**Os01g0877300 (Mitotic checkpoint protein), Oryza sativa**

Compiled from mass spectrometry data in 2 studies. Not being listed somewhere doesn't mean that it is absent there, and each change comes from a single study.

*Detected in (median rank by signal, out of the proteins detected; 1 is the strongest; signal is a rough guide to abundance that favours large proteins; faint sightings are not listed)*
- seed [no. 2300 of 6000 (1 study)]
- leaf [no. 3500 of 7000 (2 studies, 2800 to 4200)]

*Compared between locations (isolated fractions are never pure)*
- seed vs leaf — Oryza sativa — 2.1x higher (n=3)